# 2'-AMP

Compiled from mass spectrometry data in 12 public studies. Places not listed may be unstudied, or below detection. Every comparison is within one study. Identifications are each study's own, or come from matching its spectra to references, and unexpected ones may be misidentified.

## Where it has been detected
  skeletal muscle (Bos taurus) [2 studies]
  lung (Mus musculus) [2 studies]
  liver (Homo sapiens) [1 study]
  fallopian tube epithelial cells (Homo sapiens) [1 study]
  ovarian cancer cells (Homo sapiens) [1 study]
  hindbrain (Mus musculus) [1 study]
  cultured kidney cells (Mus musculus) [1 study]
  rumen fluid (Ovis aries) [1 study]
  fruit (Phoenix dactylifera) [1 study]
  hippocampus (Rattus norvegicus) [1 study]
  edible part (Solanum lycopersicum) [1 study]

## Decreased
  Ift88 knockout vs Ift88 rescue, in mouse Ift88-null kidney cells: 2.2-fold (n=6)